TG 14:0_18:1_22:6

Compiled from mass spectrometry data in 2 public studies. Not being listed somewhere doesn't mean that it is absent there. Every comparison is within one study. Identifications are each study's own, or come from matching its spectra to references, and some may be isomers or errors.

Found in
U2OS cells (Homo sapiens)  1 study
CD8+ T cells (Mus musculus)  1 study

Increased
dimerizer (24 h) vs untreated [human U2OS osteosarcoma cells expressing Dmr-PERK]: 2x (n=3)